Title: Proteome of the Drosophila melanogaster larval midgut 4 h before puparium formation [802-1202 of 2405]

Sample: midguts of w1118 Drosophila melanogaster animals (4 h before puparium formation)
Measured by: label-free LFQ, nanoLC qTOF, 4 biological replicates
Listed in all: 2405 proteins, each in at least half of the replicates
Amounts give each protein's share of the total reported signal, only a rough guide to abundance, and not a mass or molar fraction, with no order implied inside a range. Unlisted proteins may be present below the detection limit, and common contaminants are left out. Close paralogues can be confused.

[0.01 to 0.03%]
128up (Guanylate binding protein 128up); 38C.55 (CG2493, isoform A); A0A0B4KHU4 (Uncharacterized protein, isoform C); A0A0B4LGV1 (ER membrane protein complex 1, isoform C); A1Z979 (Salivary secreted peptide); AANATL2 (Arylalkylamine N-acetyltransferase-like 2); Aats-lys (Lysine--tRNA ligase); Aats-trp (tryptophanyl-tRNA synthetase, partial); Abp1 (Drebrin-like protein); Acat2 (Acetyl-CoA acetyltransferase 2); Acox57D-p (Acyl-coenzyme A oxidase); Acph-1 (Acid phosphatase 1, isoform B); Acsf2 (Medium-chain acyl-CoA ligase ACSF2, mitochondrial); Adgf-A (Adenosine deaminase-related growth factor A); Afg3l2 (CG6512, isoform A); Ak3 (GTP:AMP phosphotransferase, mitochondrial); Aldh7A1 (aldehyde dehydrogenase (NAD(+))); Alg2 (Alpha-1,3/1,6-mannosyltransferase ALG2); ALiX (ALG-2 interacting protein X); alphaSnap (Alpha-soluble NSF attachment protein).
alphaTry (Trypsin alpha); Amph (Amphiphysin, isoform B); AnxB10 (Annexin B10); AP-1gamma (Adaptor protein complex 1, gamma subunit, isoform A); AP-1mu (Adaptor protein complex 1, mu subunit); AP-2alpha (AP-2 complex subunit alpha); Apt1 (palmitoyl-protein hydrolase); ArgRS (Probable arginine--tRNA ligase, cytoplasmic); Arpc1 (Actin related complex p41 subunit); Arpc4 (Actin-related protein 2/3 complex subunit 4); atl (Atlastin); B7Z0B8 (Farmer, isoform I); BcDNA.GH06032 (Cation-transporting ATPase); BcDNA:RE63412 (E2 ubiquitin-conjugating enzyme); BEST:CK02656 (CG3164, isoform B); BEST:GH11240 (Bifunctional purine biosynthesis protein ATIC); BEST:LD29996 (GH21273p); beta-PheRS (Phenylalanine--tRNA ligase beta subunit); betaTry (Trypsin beta); betaTub60D (Tubulin beta-3 chain).
boca (LDLR chaperone boca); bor (ATPase family AAA domain-containing protein 3A homolog); Brr2 (U5 small nuclear ribonucleoprotein 200 kDa helicase); c11.1 (C11.1, isoform A); Cand1 (Cullin-associated NEDD8-dissociated protein 1); cass (Apoptosis inhibitor 5 homolog); Cbp53E (Calbindin-32); Ccp84Ae (Ccp84Ae); Ccp84Ag (Ccp84Ag); CD98hc (CD98 heavy chain, isoform A); Cdc42 (Cdc42 homolog); Cdep (Chondrocyte-derived ezrin-like domain containing protein ortholog, isoform F); cer (Crammer); CG10289 (Fiery mountain, isoform A); CG10359 (RE57309p); CG10616 (Protein odr-4 homolog); CG10638 (Uncharacterized protein, isoform A); CG10725 (Chitin-binding type-2 domain-containing protein); CG11740 (RE08932p); CG12926 (RE39480p).
CG13665 (CHK kinase-like domain-containing protein); CG1472 (RE70550p); CG15018 (LP22879p); CG15117-RC (Beta-glucuronidase); CG17556-RA (CG3678, isoform A); CG2681-RA (E3 ubiquitin-protein ligase); CG2915 (Zinc carboxypeptidase A 1); CG2930-RA (CG2930, isoform A); CG30122-RB (GM15464p); CG30291 (CDK5RAP3 protein homolog); CG3209-RA (CG3209, isoform C); CG32473-RC (AT05101p, partial); CG32795 (Transmembrane protein 120 homolog); CG3792 (Mannose-P-dolichol utilization defect 1 protein homolog); CG4300-RB (CG4300, isoform B); CG4301-RA (Phospholipid-transporting ATPase); CG45076 (Uncharacterized protein CG45076); CG4972-RA (Nicalin); CG5335-RA (Galectin); CG5721 (Armadillo repeat-containing protein 6 homolog).
CG5853 (SD06390p); CG6908 (RE09301p); CG7381 (CG7381, isoform F); CG8054 (GH23453p); CG8177 (Anion exchange protein); CG8306 (Putative fatty acyl-CoA reductase CG8306); CG8774 (CG8774, isoform B); CG8858 (Proteasome-associated protein ECM29 homolog); CG8907-RB (CG8907, isoform B); CG9480 (RE21586p); CG9947-RA (CG9947, isoform A); cl (Clot protein); Clc (Clathrin light chain); CNBP (CCHC-type zinc finger nucleic acid binding protein); Coprox (Oxygen-dependent coproporphyrinogen-III oxidase); cpa (F-actin-capping protein subunit alpha); cPges (Cytosolic Prostaglandin E synthase); Cpr49Ag (Cuticular protein 49Ag); Cpr64Ad (Cuticular protein 64Ad); CROT (Carnitine O-octanoyltransferase, isoform A).
crq (Protein croquemort); Cse1 (Exportin-2); CSN5 (COP9 signalosome complex subunit 5); CT15357 (RE54577p); ctp/Cdlc2 (Dynein light chain 1, cytoplasmic); Cubn (Cubilin homolog); Cyp12c1 (Probable cytochrome P450 12c1, mitochondrial); Cyp12d1-p/Cyp12d1-d (Probable cytochrome P450 12d1 proximal, mitochondrial); Cyp309a1 (Probable cytochrome P450 309a1); Cyp311a1 (Probable cytochrome P450 311a1); Cyp6a14 (Probable cytochrome P450 6a14); Cyp6a21 (Probable cytochrome P450 6a21); Cyp6d4 (Probable cytochrome P450 6d4); Cyp6d5 (Probable cytochrome P450 6d5); Cyt-b5 (Cytochrome b5); D1 (Chromosomal protein D1); Dad1 (Dolichyl-diphosphooligosaccharide--protein glycosyltransferase subunit DAD1); DCTN1-p150 (Dynactin subunit 1); DCTN2-p50 (Dynactin subunit 2); Dek (Dek, isoform A).
Df31 (Anon1A4); Dgat2 (Acyltransferase); Dhpr (Dihydropteridine reductase); Dhrs4 (Dehydrogenase/reductase 4); DmelL2 (FI01825p); Dmel\CG10184 (LD34157p); Dmel\CG11309 (GH24315p); Dmel\CG11737 (RE12402p); Dmel\CG11771 (LD37516p); Dmel\CG12224 (NADP-dependent oxidoreductase domain-containing protein); Dmel\CG12321 (Proteasome assembly chaperone 2); Dmel\CG1309 (GH07444p); Dmel\CG13887 (Endoplasmic reticulum transmembrane protein); Dmel\CG15818 (LP02603p); Dmel\CG16721 (LD23868p); Dmel\CG17292 (GH01208p); Dmel\CG17593 (PAT complex subunit CCDC47); Dmel\CG1902 (CG1902, isoform A); Dmel\CG30339 (RE54230p); Dmel\CG31098 (CHK kinase-like domain-containing protein).
Dmel\CG31937 (IP05441p); Dmel\CG33966 (CRAL-TRIO domain-containing protein); Dmel\CG3663 (Isochorismatase domain-containing protein 1); Dmel\CG3702 (CG3702, isoform A); Dmel\CG3984 (Uncharacterized protein); Dmel\CG4115 (LD12305p); Dmel\CG5112 (LD38433p); Dmel\CG5854 (LD23561p); Dmel\CG6299 (CG6299, isoform A); Dmel\CG7017 (CG7017, isoform A); Dmel\CG7298 (Chitin-binding type-2 domain-containing protein); Dmel\CG7408 (CG7408, isoform B); Dmel\CG8993 (GEO01508p1); Dmel\CG9281 (CG9281, isoform B); Dmel\CG9391 (CG9391, isoform A); Dm_3R:88623 (FI16806p1); Dpm1 (Dolichol-phosphate mannosyltransferase subunit 1); Dredd (Ribokinase); Drp1 (Dynamin related protein 1, isoform A); EG:22E5.5 (EG:22E5.5 protein).
EG:BACR19J1.2 (Mitochondrial 2-oxodicarboxylate carrier); eIF-1A (Eukaryotic initiation factor 1A, isoform A); eIF4E1 (Eukaryotic translation initiation factor 4E1); eIF5 (Eukaryotic translation initiation factor 5); eIF5B (eIF5B, isoform D); Elf (Ef1alpha-like factor, isoform A); elm (Ethanol sensitive with low memory, isoform A); EloC (Elongin C, isoform A); emb (Exportin-1); epsilonTry (Trypsin epsilon); Esyt2 (Extended synaptotagmin-like protein 2 ortholog, isoform D); faf (Probable ubiquitin carboxyl-terminal hydrolase FAF); fax (Failed axon connections); FeCh (Ferrochelatase, mitochondrial); Fib (rRNA 2'-O-methyltransferase fibrillarin); Fit1 (Unc-112-related protein); Fkbp59 (FK506-binding protein 59); Fmr1 (Fragile X messenger ribonucleoprotein 1 homolog); Fnta (Farnesyl transferase alpha, isoform A); Fpps (Farnesyl pyrophosphate synthase).
frac (Faulty attraction, isoform F); fray (Ste20-like protein kinase); G6pd (Glucose-6-phosphate 1-dehydrogenase); Galphao (G protein alpha o subunit); Galphaq (G protein alpha q subunit); Gar1 (H/ACA ribonucleoprotein complex subunit 1); gas (carboxylesterase); GC1 (Glutamate carrier 1, isoform A); Gclm (GCS light chain); Gfat1 (Glutamine:fructose-6-phosphate aminotransferase 1, isoform M); Gk1 (glycerol kinase); Glg1 (Golgi complex-localized glycoprotein 1, isoform A); Glycogenin (Glycogenin, isoform B); Gmd (GDP-mannose 4,6 dehydratase); GMF (Glia maturation factor); Gmppb (Mannose-1-phosphate guanylyltransferase catalytic subunit beta); Gp210 (Nuclear pore membrane glycoprotein 210); Gs1l (Probable pseudouridine-5'-phosphatase); GstE7 (Glutathione S transferase E7); Hcf (Host cell factor).
Hex-A (Phosphotransferase); Hexo2 (Hexosaminidase 2); HIP-R/HIP (Hsc70-interacting protein 2); HisRS (histidine--tRNA ligase); Hmgs (HMG coenzyme A synthase, isoform A); Hrb87F (Heterogeneous nuclear ribonucleoprotein 87F); Hsdl2 (Hydroxysteroid dehydrogenase-like protein 2); Hsp23 (Heat shock protein 23); ics (Icarus, isoform A); Ide (Insulin-degrading enzyme); Idgf4 (Chitinase-like protein Idgf4); ifc (Sphingolipid delta(4)-desaturase DES1); Ilk (Integrin linked kinase, isoform A); Inos (Inositol-3-phosphate synthase); Inx2 (Innexin inx2); Jheh2 (Epoxide hydrolase); Jon74E (Jonah 74E, isoform A); Kap-alpha3 (Importin subunit alpha); kappaTry (KappaTry); KdelR (ER lumen protein-retaining receptor).
Klc (Kinesin light chain); lap (Phosphatidylinositol-binding clathrin assembly protein LAP); Lcp65Ac (Cuticle protein DCP2); Lerp (Lysosomal enzyme receptor protein); Letm1 (Mitochondrial proton/calcium exchanger protein); Lmpt (Limpet, isoform N); lqf (Liquid facets, isoform G); Lsp1alpha (Larval serum protein 1 alpha chain); lwr (SUMO-conjugating enzyme); M9PEX2 (CG3529, isoform D); M9PF73 (Uncharacterized protein, isoform C); M9PG09 (Uncharacterized protein, isoform B); M9PHQ1 (CG1718, isoform D); Mal-A3 (Maltase A3); Mal-A8 (Maltase A8); Map205 (205 kDa microtubule-associated protein); me31B (ATP-dependent RNA helicase me31b); Mecr (Enoyl-[acyl-carrier-protein] reductase, mitochondrial); Men-b (Malic enzyme); Mgtor (Nucleoprotein TPR).
Mic26-27 (MICOS complex subunit); Mlp60A (Muscle LIM protein 1); Mo25 (Protein Mo25); Mpc2a (Mitochondrial pyruvate carrier); mPges2 (FI02878p); Mpi (Mannose-6-phosphate isomerase); mt:Cyt-b (Cytochrome b); Mtch (LD43650p); Muc26B (Mucin 26B); NAT1 (NAT1, isoform D); Ncc69 (GH27027p); ND-18 (NADH dehydrogenase [ubiquinone] iron-sulfur protein 4, mitochondrial); ND-23 (NADH dehydrogenase (ubiquinone) 23 kDa subunit); ND-B12 (NADH dehydrogenase (Ubiquinone) B12 subunit, isoform A); ND-B14 (NADH dehydrogenase (Ubiquinone) B14 subunit, isoform A); ND-B14.5A (EG:152A3.7 protein); ND-B14.5B (NADH dehydrogenase [ubiquinone] 1 subunit C2); ND-B14.7 (NADH dehydrogenase (Ubiquinone) B14.7 subunit); ND-B15 (NADH dehydrogenase (Ubiquinone) B15 subunit); ND-B16.6 (NADH dehydrogenase (Ubiquinone) B16.6 subunit, isoform A).
ND-B17 (GM23292p); ND-B17.2 (NADH dehydrogenase [ubiquinone] 1 alpha subcomplex subunit 12); ND-SGDH (NADH dehydrogenase (Ubiquinone) SGDH subunit, isoform A); Ndae1 (Anion exchange protein); Ndg (Nidogen); nonA (Protein no-on-transient A); nop5 (CG10206 protein); Nph (GEO09167p1); Nsf2 (Vesicle-fusing ATPase 2); Nt5b (5' nucleotidase B, isoform E); Ntf-2 (NTF2-related export protein); NUCB1 (EF-hand protein NUCB1); nudC (Nuclear migration protein nudC); Nup205 (Nuclear pore complex protein Nup205); Obsc (Protein Obscurin); Oga (O-GlcNAcase); Opa1 (Optic atrophy 1 ortholog, isoform D); Ostgamma (GH11935p); OstStt3 (Oligosaccharyl transferase 3); ox (Cytochrome b-c1 complex subunit 9).
p115 (General vesicular transport factor p115); P32 (CG6459 protein); P58IPK (LD25575p); P5cr-2 (Pyrroline-5-carboxylate reductase); PAPLA1 (LD21041p, partial); par-1 (Par-1, isoform R); pdgy (Luciferin 4-monooxygenase); Pep (Zinc finger protein on ecdysone puffs); Pex11 (Peroxin 11); Pfk (ATP-dependent 6-phosphofructokinase); Pgant5 (Polypeptide N-acetylgalactosaminyltransferase 5); Pgant6 (N-acetylgalactosaminyltransferase 6); Pglym78 (Phosphoglycerate mutase); pic (DNA damage-binding protein 1); Pis (CDP-diacylglycerol--inositol 3-phosphatidyltransferase); pix (Protein Pixie); Pka-R2 (cAMP-dependent protein kinase type II regulatory subunit); Pmm2 (Phosphomannomutase); Pmm45A (Phosphomannomutase 45A); PMP34 (Peroxisomal membrane protein 34, isoform A).
pnut (Protein peanut); poe (Protein purity of essence); Ppat-Dpck (Bifunctional phosphopantetheine adenylyltransferase-Dephospho-CoA kinase); Prosbeta1 (Proteasome subunit beta type); Prosbeta3 (Proteasome subunit beta type-3); Prosbeta5 (Proteasome subunit beta type); Prx2540-1 (1-cys peroxiredoxin DPx-2540-1); ps (RNA-binding protein Pasilla); Q7K2P3 (CG1648, isoform A); Q9VK90 (CG5446, isoform A); Q9VT32 (CG6767, isoform A); Q9W1I7 (CG5554, isoform A); qm (Quemao, isoform A); Rac1 (Ras-related protein Rac1); Rad23 (UV excision repair protein RAD23); RagA-B (GH04846p); RagC-D (GH16429p); Rala (small monomeric GTPase); RanGAP (Ran GTPase-activating protein); Rap1 (Ras-related protein Rap1).
Ras85D (Ras-like protein 1); Rbp2 (RNA-binding protein 2, isoform E); Rcc1 (Regulator of chromosome condensation); ref(2)P (Protein ref(2)P); REG (LD45860p); Rer1 (Protein RER1); rg (Neurobeachin); RhoL (Ras-like GTP-binding protein RhoL); rin (AT27578p); ringer (Tubulin polymerization-promoting protein homolog); Rme-8 (Receptor mediated endocytosis 8, isoform B); rngo (AT13091p); Roe1 (GrpE protein homolog, mitochondrial); Rpn11 (26S proteasome non-ATPase regulatory subunit 14); rump (FI21236p1); sau (Golgi phosphoprotein 3 homolog sauron); Scot (Succinyl-CoA:3-ketoacid-coenzyme A transferase, mitochondrial); SdhC (RH44771p); sds22 (GH07711p); Sec22 (EG:34F3.8 protein).
Sec63 (RE14391p); Sfxn1-3 (Sideroflexin-1-3); sgg (Protein kinase shaggy); Sgt (LD24721p); SH3PX1 (Sorting nexin); shrb (Charged multivesicular body protein 4); shv (DnaJ homolog shv); SkpA (EG:115C2.4 protein); Slh (Protein sly1 homolog); smt3 (Small ubiquitin-related modifier); sn (Protein singed); Spase22-23 (Signal peptidase complex subunit 3); Spase25 (Signal peptidase complex subunit 2); spidey (RH59310p); Sqor (Sulfide:quinone oxidoreductase, mitochondrial); Srp54k (Signal recognition particle 54 kDa protein); Stam (Jak pathway signal transduction adaptor molecule); ste24a (CAAX prenyl protease); Svil (SD07766p); sw (Cytoplasmic dynein 1 intermediate chain).
Syb (Synaptobrevin); Synd (LD46328p); Tango1 (Transport and Golgi organization protein 1); Tango2 (Transport and Golgi organization protein 2); Tecr (very-long-chain enoyl-CoA reductase); Tep4 (Thioester-containing protein 4, isoform B); Tim13; Tim8 (Mitochondrial import inner membrane translocase subunit Tim8); TM9SF3 (Transmembrane 9 superfamily member); Tmem63 (Mechanosensitive cation channel Tmem63); tmod (FI18705p1); Top2 (DNA topoisomerase 2); Treh (Trehalase); Trn (Transportin); Tsp42Eb (Tetraspanin); Tst1 (Sulfurtransferase); Uba2 (Smt3 activating enzyme 2); Uba5 (Ubiquitin-like modifier-activating enzyme 5); Ubc10 (Ubiquitin-conjugating enzyme E2-18 kDa); Ubqn (Ubiquilin-like protein).
Uev1A (RH13862p, partial); Ufl1 (E3 UFM1-protein ligase 1 homolog); Ufsp2 (Probable Ufm1-specific protease 2); UGP (UGP, isoform D); Ugt302C1 (GM04645p); Ugt36Ba (Ugt36Ba, isoform A); Ugt37A3 (UDP-glycosyltransferase family 37 member A3); und (Methionine aminopeptidase 2); Urod (Uroporphyrinogen decarboxylase); Usp5 (Ubiquitin carboxyl-terminal hydrolase); Usp7 (Ubiquitin carboxyl-terminal hydrolase 7); Vap-33B (FI20113p1, partial); Vha100-5 (V-type proton ATPase subunit a); vig (LD07162p); Vps13 (Intermembrane lipid transfer protein Vps13); Vps35 (Vacuolar protein sorting-associated protein 35); wdb (Serine/threonine protein phosphatase 2A regulatory subunit); wol (Dolichyl-phosphate beta-glucosyltransferase); wuho (tRNA (guanine-N(7)-)-methyltransferase non-catalytic subunit wuho); Zasp52 (PDZ and LIM domain protein Zasp).
Zip99C (Zinc transporter ZIP13 homolog).